Rattus norvegicus Acot11 (Acyl-coenzyme A thioesterase 11)

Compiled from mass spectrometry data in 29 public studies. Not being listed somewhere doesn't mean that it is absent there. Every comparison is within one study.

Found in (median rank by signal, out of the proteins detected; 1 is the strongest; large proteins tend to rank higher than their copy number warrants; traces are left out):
  spinal cord: #940 of 6700 (2 studies, 650 to 1200)
  cerebellar white matter: #1300 of 4900 (1 study)
  heart left ventricle: #1300 of 3400 (3 studies, 780 to 2200)
  heart: #1800 of 4500 (6 studies, 1000 to 2400)
  trigeminal ganglion: #1900 of 4800 (1 study)
  spinal dorsal horn: #1100 of 1700 (1 study)
  right ventricle: #2000 of 5300 (1 study)
  left ventricle: #2100 of 5400 (1 study)
  neurointermediate lobe of pituitary: #2600 of 7400 (2 studies)
  right atrium: #2300 of 5700 (1 study)
  left atrium: #2400 of 5600 (1 study)
  cerebellum molecular layer: #2300 of 5100 (1 study)
  hippocampus: #3000 of 6800 (4 studies, 2000 to 3000)
  frontal cortex: #2900 of 5800 (2 studies, 2900 to 3000)
  medial amygdala: #2700 of 4500 (1 study)
  medial prefrontal cortex: #2800 of 4500 (1 study)
  submandibular gland: #3100 of 4700 (1 study)
  cardiomyocytes: #3500 of 5500 (1 study)
  nucleus accumbens: #3900 of 5900 (2 studies, 3100 to 4700)
  kidney: #4500 of 7600 (2 studies, 4200 to 4700)

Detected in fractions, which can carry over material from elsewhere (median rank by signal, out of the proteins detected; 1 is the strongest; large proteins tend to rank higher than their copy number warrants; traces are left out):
  brain, synaptic vesicles: #610 of 3200 (1 study)